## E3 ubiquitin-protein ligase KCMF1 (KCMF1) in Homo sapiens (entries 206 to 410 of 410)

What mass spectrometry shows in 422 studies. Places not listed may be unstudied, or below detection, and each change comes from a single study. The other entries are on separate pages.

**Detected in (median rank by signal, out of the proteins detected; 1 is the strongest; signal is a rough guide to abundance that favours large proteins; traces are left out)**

* SK-MEL-28 cells; #4900 of 11000 (1 study)
* SK-N-BE(2) cells; #3900 of 6800 (2 studies, 3800 to 3900)
* glioma stem cells; #4300 of 8500 (2 studies, 4300 to 4400)
* SaOS-2 cells; #3900 of 7000 (1 study)
* KG-1 cells; #3700 of 6000 (1 study)
* Kasumi-1 cells; #3400 of 5200 (2 studies, 3000 to 3800)
* MV4-11 cells; #3900 of 6700 (4 studies, 2700 to 5500)
* SNU-423 cells; #3800 of 6600 (1 study)
* HCCLM3 cells; #3600 of 5800 (1 study)
* NB4 cells; #3700 of 6000 (1 study)
* AML cells; #3900 of 6600 (1 study)
* 1321N1 cells; #5000 of 11000 (1 study)
* MM.1S cells; #3800 of 6400 (4 studies, 2400 to 4400)
* KG-1a cells; #3700 of 6000 (1 study)
* brain organoids (Homo sapiens with Oropouche virus); #3500 of 5200 (1 study)
* RKO cells; #4100 of 7300 (3 studies, 4000 to 4400)
* pericytes; #3900 of 6500 (1 study)
* Mono-Mac-6 cells; #3700 of 6000 (1 study)
* H1299 cells; #4200 of 7500 (2 studies, 4100 to 4300)
* A2780 cells; #4100 of 7300 (1 study)
* induced neurons; #4200 of 7600 (3 studies, 2900 to 5200)
* PL-21 cells; #3700 of 5700 (1 study)
* pancreatic cancer cells; #4100 of 7000 (2 studies, 3300 to 4800)
* Calu-3 cells; #4200 of 7400 (2 studies, 3400 to 5000)
* kidney cortex; #3800 of 6200 (1 study)
* OCI-AML5 cells; #3700 of 5900 (1 study)
* EOL-1 cells; #3700 of 5900 (1 study)
* NCI-H292 cells; #3800 of 6000 (1 study)
* breast tumor; #3400 of 4900 (1 study)
* PLB-985 cells; #3800 of 5900 (1 study)
* HAP1 cells; #4200 of 7600 (5 studies, 2900 to 6100)
* A431 cells; #4400 of 8000 (2 studies, 3300 to 5400)
* pancreatic tumor; #4400 of 8200 (2 studies, 3800 to 5100)
* HFF-1 cells (Homo sapiens with Human betaherpesvirus 5); #3500 of 5100 (1 study)
* K562 cells; #3800 of 6100 (11 studies, middle half 2600 to 4100)
* colon cancer cells; #3900 of 6100 (1 study)
* SK-N-BE(2) cells (Homo sapiens with Human alphaherpesvirus 3); #3700 of 5600 (1 study)
* differentiated neural progenitor cells; #3800 of 5900 (1 study)
* Caco-2 cells (Homo sapiens with Severe acute respiratory syndrome coronavirus 2); #4200 of 7400 (1 study)
* A549 cells; #4200 of 7100 (16 studies, middle half 3400 to 4400)
* OVCAR-8 cells; #3900 of 6300 (2 studies, 3400 to 4500)
* cortical organoids; #3900 of 6100 (1 study)
* 1BR3-hTERT cells; #4300 of 7400 (1 study)
* HPAC cells; #3900 of 6100 (1 study)
* BT-549 cells; #4200 of 7200 (2 studies, 3400 to 5100)
* A375 cells; #3900 of 6200 (7 studies, 2500 to 5100)
* mobilized peripheral blood CD34+ cells; #4500 of 8300 (1 study)
* U-937 cells; #3800 of 5800 (3 studies, 1300 to 4000)
* OECM-1 cells; #4100 of 6700 (1 study)
* sperm; #4100 of 6800 (2 studies, 3200 to 5000)
* GAMG cells; #4300 of 7400 (1 study)
* LP-1 cells; #4500 of 8100 (1 study)
* telencephalic organoids; #3900 of 5900 (1 study)
* SKOV3-IP1 cells; #4000 of 6300 (1 study)
* pelvis; #3700 of 5400 (1 study)
* BJ-5ta cells; #4000 of 6400 (1 study)
* RD cells; #4400 of 7700 (2 studies, 3500 to 5400)
* RCC4 cells; #4000 of 6300 (1 study)
* U2OS cells; #4300 of 7000 (10 studies, middle half 2900 to 4600)
* kidney tubular epithelial cells; #4900 of 9200 (1 study)
* leukemic stem/progenitor cells; #4500 of 7800 (1 study)
* prefrontal cortex; #4700 of 8500 (1 study)
* LM2 cells; #4400 of 7400 (1 study)
* HepG2 cells; #4600 of 8000 (8 studies, middle half 4200 to 5100)
* ML-2 cells; #3900 of 5800 (1 study)
* memory T cells; #3800 of 5500 (1 study)
* U1 cells (Homo sapiens with Human immunodeficiency virus 1); #4100 of 6400 (1 study)
* DKFZ-BT66 cells; #3900 of 5700 (1 study)
* HEK293 cells; #4300 of 7100 (12 studies, middle half 3600 to 4800)
* SD-1 cells; #3900 of 5700 (1 study)
* THP-1 cells; #4000 of 6100 (3 studies, 2500 to 4200)
* iPSC-derived endothelial cells; #4200 of 6700 (1 study)
* breast; #4000 of 5900 (1 study)
* hESC-derived organoids; #4400 of 7200 (1 study)
* cardiac organoids; #4200 of 6600 (1 study)
* HT-29 cells; #5000 of 9100 (3 studies, 3600 to 5000)
* RC-K8 cells; #4600 of 7800 (1 study)
* AC16 cells; #4300 of 6500 (2 studies, 4200 to 4400)
* PSN1 cells; #5000 of 8900 (1 study)
* 2-cell embryo; #4200 of 6100 (1 study)
* retinal pigment epithelium; #4500 of 7100 (1 study)
* MIA PaCa-2 cells; #4400 of 6800 (3 studies, 2400 to 4700)
* cholangiocytes; #4600 of 7500 (1 study)
* BT-20 cells; #4800 of 8100 (1 study)
* glioblastoma cells; #5000 of 8700 (2 studies)
* thoracic aorta; #4400 of 6800 (1 study)
* lentoid bodies; #5000 of 8700 (1 study)
* patient-derived tumoroids; #4400 of 6600 (1 study)
* liver sinusoidal endothelial cells; #4500 of 6800 (1 study)
* cancer-associated fibroblasts; #4400 of 6400 (1 study)
* OV231 cells; #4700 of 7200 (1 study)
* ARPE-19 cells; #5000 of 8300 (1 study)
* colorectal tumor; #5500 of 10000 (1 study)
* liver endothelial cells; #5100 of 8400 (1 study)
* skin organoid epidermis; #4700 of 7100 (1 study)
* T-REx-293 cells; #5300 of 8900 (1 study)
* TT cells; #5100 of 8100 (1 study)
* NCI-H660 cells; #5500 of 9500 (1 study)
* head and neck squamous cell carcinoma tumor; #5400 of 9200 (1 study)
* ovarian tumor; #4900 of 7300 (1 study)
* MOLM-13 cells; #5000 of 7600 (2 studies, 3600 to 6400)
* Merkel cell carcinoma xenograft tumor (Homo sapiens with Mus musculus); #6000 of 11000 (1 study)
* cardiac endothelial cells; #5300 of 8400 (1 study)
* embryonic stem cells; #5200 of 8100 (4 studies, 3300 to 6400)
* microglia; #4900 of 7200 (1 study)
* WM239A cells; #4900 of 7200 (1 study)
* blood outgrowth endothelial cells; #5300 of 8300 (1 study)
* valve interstitial cells; #5100 of 7600 (1 study)
* lung endothelial cells; #5500 of 8500 (1 study)
* aortic endothelial cells; #5500 of 8600 (1 study)
* MEL202 R625G-DEG cells; #5300 of 7900 (1 study)
* kidney endothelial cells; #5500 of 8500 (1 study)
* MCF10A cells; #5100 of 7300 (3 studies, 4400 to 5700)
* iPSC-derived dopaminergic neurons; #5600 of 8800 (1 study)
* SW1463 cells; #5600 of 8600 (1 study)
* HUVEC; #5700 of 8900 (2 studies)
* NCI-H929 cells; #5600 of 8500 (1 study)
* brain endothelial cells; #5700 of 8500 (1 study)
* COR-L24 cells; #5700 of 8500 (1 study)
* LNCaP cells; #5900 of 8800 (1 study)
* HEK293 Flp-In cells; #5800 of 8400 (1 study)
* iPSC-derived macrophages; #6300 of 9100 (1 study)

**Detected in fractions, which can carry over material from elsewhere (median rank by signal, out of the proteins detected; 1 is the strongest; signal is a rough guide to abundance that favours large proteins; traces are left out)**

* H1299 cells, nuclear inclusions; #590 of 3300 (1 study)

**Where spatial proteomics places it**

* cytosol; NCI-H1975 cells, NCI-H2009 cells, NCI-H727 cells, HEK293 cells, iNeurons
* cytosol, including cytoskeleton; HCC827 cells, MCF7 cells, NCI-H322 cells

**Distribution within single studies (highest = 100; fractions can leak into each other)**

* haematopoietic and lymphoid cancer cell lines 100, kidney cancer cell lines 76, autonomic ganglia cancer cell lines 75, pleura cancer cell lines 73, down to upper aerodigestive tract cancer cell lines 49
* SET-2 cells 100, HEL92.1.7 cells 82, UT-7 cells 77, RS4;11 cells 65, down to HL-60 cells 29
* CAL-33 cells 100, SK-N-AS cells 84, Jurkat cells 83, HEK293T cells 49
* HLF cells 100, HLE cells 84, SNU-387 cells 59, PLC/PRF/5 cells 56, down to Hep3B cells 33
* Panc 10.05 cells 100, PANC-1 cells 46, AsPC-1 cells 44, HPAC cells 26, down to SW1990 cells 11
* HLF cells 100, HLE cells 85, PH5CM-LTb1 cells 62, SNU-387 cells 58, down to Hep3B cells 34

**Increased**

* tubercidin vs DMSO, SARS-CoV-2 infected — human A549-ACE2 cells — 2.2x (n=4)
* SARS-CoV-2 infection (24 h) vs mock — human Calu-3 cells — 1.9x (n=3)
* TGFB1 (10 ng/mL, 48 h) vs untreated — human HCCLM3 hepatocellular carcinoma cells — 2x (n=3)
* Inflachromene (5 days) vs untreated — proliferative early-passage human IMR90 lung fibroblasts — 1.6x (n=3)
* MALAT1 knockdown vs negative control — human LM3 hepatocellular carcinoma cells — 2.1x (n=3)
* 10 nM R1881 vs ethanol vehicle — human LNCaP cells grown in charcoal-stripped serum medium — 1.5x (n=3)
* FGF2 (24 h) vs control — human MCF-7 breast cancer cells — 1.6x (n=3)

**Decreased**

* bone marrow (immature) reticulocytes vs circulating reticulocytes — human bone marrow reticulocytes vs human circulating reticulocytes isolated from peripheral blood — quantified only in circulating reticulocytes (n=4)
* cortical organoids (IDMA medium) vs undifferentiated iPSCs — 10-week cortical organoids differentiated from human induced pluripotent stem cells vs human induced pluripotent stem cells (UCLiOO017-A-1 line) — 1.7x (n=3)
* MG132 vs DMSO in cysteine-free medium — human HEK293T cells — 1.5x (n=4)
* HCMV infection (72 h) vs mock, in ZAP knockout cells — human HFF-1 foreskin fibroblasts — 1.6x (n=4)
* Torin2 (24 h) vs DMSO — human HMC3 microglial cells — 1.8x (n=3)
* replicative senescent vs proliferative, both ATP-supplemented — NP-40-soluble fraction of human IMR90 lung fibroblasts — 1.6x (n=4)
* day 1 vs day 0 of neuronal differentiation — H9 human embryonic stem cells differentiating into induced neurons by NGN2 induction — 2.4x (n=2)
* day 2 vs day 0 of neuronal differentiation — H9 human embryonic stem cells differentiating into induced neurons by NGN2 induction — 3.3x (n=2)
* day 4 vs day 0 of neuronal differentiation — H9 human embryonic stem cells differentiating into induced neurons by NGN2 induction — 3.9x (n=2)
* day 6 vs day 0 of neuronal differentiation — H9 human embryonic stem cells differentiating into induced neurons by NGN2 induction — 4.6x (n=2); this study has 3 more such comparisons
* day 17 of differentiation vs day 0 — human induced pluripotent stem cells differentiated into keratinocytes in culture — 1.6x (n=5)
* day 3 of neuronal differentiation vs undifferentiated iPSCs — human KOLF2.1J iPSCs differentiated into neurons in culture — 1.9x (n=5)
* day 7 of neuronal differentiation vs undifferentiated iPSCs — human KOLF2.1J iPSCs differentiated into neurons in culture — 1.7x (n=5)
* HSV-1 (MOI 1, 5 days) vs mock infection — human iPSC-derived (KOLF2.1J) neurons differentiated for 21 days — 1.5x (n=3)
* day 7 of differentiation vs day 0 iPSCs — human Ff-I01 iPSCs differentiated into hepatocyte-like cells in 2D culture — 1.5x (n=3)
* day 9 of differentiation vs day 0 iPSCs — human Ff-I01 iPSCs differentiated into hepatocyte-like cells in 2D culture — 1.5x (n=3)
* day 11 of differentiation vs day 0 iPSCs — human Ff-I01 iPSCs differentiated into hepatocyte-like cells in 2D culture — 1.5x (n=3)
* day 13 of differentiation vs day 0 iPSCs — human Ff-I01 iPSCs differentiated into hepatocyte-like cells in 2D culture — 1.8x (n=3); this study has 2 more such comparisons
* imatinib-resistant ImR vs parental K562, both drug-free — human K562 chronic myeloid leukemia cells and their imatinib-resistant derivative ImR — 1.3x (n=4)
* A-83-01 vs no inhibitor, both with TGFb — human LX2 hepatic stellate cells — 1.6x (n=3)
* day 21 neural stem cells vs day 0 iPSCs — 3D neural stem cell spheroids derived from human SBAD2 iPSCs by neural induction vs human SBAD2 induced pluripotent stem cells — quantified only in hiPSC D0 (n=5)
* 10 µM TBBPS vs DMSO (8 days) — in vitro differentiated human SGBS adipocytes — 1.5x (n=4)
* West Nile virus infection vs mock — human SK-N-SH neuroblastoma cells — 2.3x (n=3)
* SW620 vs SW480 cells — human SW620 colorectal adenocarcinoma cells vs human SW480 colorectal adenocarcinoma cells — 1.3x (n=3)
* temozolomide for 6 days vs untreated — human U251 glioblastoma cells under continuous temozolomide treatment — 1.6x (n=5)
* temozolomide for 10 days vs untreated — human U251 glioblastoma cells under continuous temozolomide treatment — 1.6x (n=5)

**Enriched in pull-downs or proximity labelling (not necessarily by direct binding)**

* p62 pull-down vs IgG control, untreated cells — anti-p62 immunoprecipitates from human A549 cells vs IgG control immunoprecipitates from human A549 cells — 3.2x (n=4)
* 3xFLAG-AMBRA1 pull-down vs 3xFLAG alone — anti-FLAG pull-downs from human BT-12 atypical teratoid rhabdoid tumor cells — 5.6x (n=5)
* 3xFLAG-AMBRA1 pull-down vs 3xFLAG alone, both with pevonedistat — anti-FLAG pull-downs from human BT-12 atypical teratoid rhabdoid tumor cells — 2.3x (n=5)
* 3xFLAG-AMBRA1 pull-down vs 3xFLAG alone — anti-FLAG pull-downs from human BT-16 atypical teratoid rhabdoid tumor cells — quantified only in BT16 AMBRA1 (n=5)
* 3xFLAG-AMBRA1 pull-down vs 3xFLAG alone, both with pevonedistat — anti-FLAG pull-downs from human BT-16 atypical teratoid rhabdoid tumor cells — 5.1x (n=5)
* 3xFLAG-AMBRA1 pull-down vs 3xFLAG alone, both with pevonedistat — anti-FLAG pull-downs from human CHLA-266 atypical teratoid rhabdoid tumor cells — quantified only in CHLA266 AMBRA1 inhibitor (n=5)
* His-VAPA pull-down vs His-GFP alone — His-tag pull-downs from cultured human cells — 4.3x (n=4)
* anti-Protrudin immunoprecipitation vs no-antibody control — immunoprecipitates from DSP-crosslinked human HCT116 cells — quantified only in Protrudin IP (n=3)
* APEX2-ULK1 vs APEX2 alone, both with non-targeting siRNA — APEX2 proximity-labelling streptavidin pull-downs from human HEK293 Flp-In T-REx cells — quantified only in APEX2-ULK1, control siRNA (n=3)
* APEX2-ULK1 vs APEX2 alone, both with FIP200 siRNA — APEX2 proximity-labelling streptavidin pull-downs from human HEK293 Flp-In T-REx cells — 5.1x (n=3)
* active ARL5A (Q70L) bait vs BioID2 alone — NeutrAvidin pull-downs of biotinylated proteins from human HEK293T cells expressing mitochondria-targeted BioID2 fusions — quantified only in ARL5A active (n=3)
* ubiquitin pull-down vs empty beads — Strep-Tactin pull-downs from human HEK293T cell lysate — 27x (n=3)
* Strep-tagged ubiquitin pull-down vs empty beads — Strep-Tactin pull-downs from human HEK293T whole cell extract — 8.2x (n=3)
* GFP-TRIB3 pull-down vs GFP alone — anti-GFP pull-downs from human HEK293T cells transiently expressing GFP-fusion proteins — quantified only in TRIB3 WT (n=3)
* GFP-TRIB3 N-terminal deletion pull-down vs GFP alone — anti-GFP pull-downs from human HEK293T cells transiently expressing GFP-fusion proteins — quantified only in TRIB3 dN (n=3)
* GFP-TRIB3 C-terminal deletion pull-down vs GFP alone — anti-GFP pull-downs from human HEK293T cells transiently expressing GFP-fusion proteins — quantified only in TRIB3 dC (n=3)
* APEX2-HspB2 with equimolar HspB3 vs APEX2-NLS control — streptavidin pull-downs of biotinylated proteins from human HEK293T cells — 2.6x (n=2)
* PRICKLE2 miniTurboID vs miniTurboID alone — streptavidin pull-downs of biotinylated proteins from human HEK293 T-REx cells expressing miniTurboID-V5 — 3.7x (n=5)
* ERα pull-down vs IgG control, wild-type ERα vehicle — anti-ERα RIME pull-downs from human HepG2 cells stably expressing wild-type ERα vs IgG control RIME pull-downs from human HepG2 cells stably expressing ERα — quantified only in WT vehicle (n=2)
* HBc-HA pull-down vs empty vector control pull-down — anti-HA pull-downs from human HepG2-NTCP cells transfected with empty vector or HA-tagged hepatitis B virus core protein — quantified only in HBc-HA (n=3)
* ERα pull-down vs IgG, both DMSO-treated — RIME pull-downs from human MCF-7 cells — quantified only in ER DMSO (n=4)
* ERα pull-down vs IgG, both dTRIM24-treated — RIME pull-downs from human MCF-7 cells — quantified only in ER dTRIM24 (n=4)
* anti-ER pull-down vs rabbit IgG, both DMSO-treated — RIME pull-downs from human MCF7 cells — quantified only in ER DMSO (n=4)
* anti-ER pull-down vs rabbit IgG, both Nutlin-treated — RIME pull-downs from human MCF7 cells — quantified only in ER Nutlin (n=4)
* TwinStrep-CCT3 vs 3xFLAG-CCT3, StrepTactin pull-downs — StrepTactin pull-downs from in vitro translation reactions in rabbit reticulocyte lysate — 2x (n=3)
* GFP-WDR34 wild type pull-down vs GFP alone — GFP-Trap pull-downs from human RPE1 WDR34 knockout cells stably expressing GFP-tagged proteins — 2.7x (n=2)

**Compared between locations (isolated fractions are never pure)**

* nucleus vs cytosol, resting cells — Homo sapiens CD4+ T cells — 4.1x lower (n=3)
* membrane/organelle fraction vs cytosol, resting cells — Homo sapiens CD4+ T cells — 3.2x lower (n=3)
* exomeres vs extracellular vesicle pellet, 3D culture — conditioned medium of human DiFi colorectal cancer cells — quantified only in EV pellet 3D (n=3)
* supermeres vs extracellular vesicle pellet, 3D culture — conditioned medium of human DiFi colorectal cancer cells — quantified only in EV pellet 3D (n=3)
* fibroblasts vs iPSCs — Homo sapiens — 1.5x lower (n=3)
* HLE cells vs PH5CH hepatocytes — Homo sapiens — 1.6x higher (n=3)
* hiPS cells vs HEK293 cells, both carrying inducible KRAB-dCas9 — Homo sapiens — 2.6x higher (n=3)
* RKO cells vs iPSCs — Homo sapiens — 1.5x lower (n=3)

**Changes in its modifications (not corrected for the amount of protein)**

* S145 phosphorylation (Q9P0J7): cisplatin for 24 h vs untreated, V5-CT45 cells — human OVCAR5 ovarian cancer cells — quantified only in CT45 untreated (n=4)
* S145 phosphorylation (Q9P0J7): DYRK1B-SFB overexpression (doxycycline, 36 h) vs DYRK1B control line — human RPE1 epithelial cells — 1.5x lower (n=2)
* S189 phosphorylation (Q9P0J7): 10% serum (10 min) vs untreated — human cardiac myocytes (HCM) in culture — 5x higher (n=4)
* S2 phosphorylation (Q9P0J7): 10% serum (10 min) vs untreated — human BT-474 cells — 1.7x lower (n=4)
* S2 phosphorylation (Q9P0J7): 10% serum (10 min) vs untreated — human cardiac myocytes (HCM) in culture — 2.6x lower (n=4)
* S2 phosphorylation (Q9P0J7): 10% serum (10 min) vs untreated — human DLD-1 cells — 1.7x lower (n=4)
* Y188 phosphorylation (Q9P0J7): 10% serum (10 min) vs untreated — human ML-1 cells — 13x higher (n=4)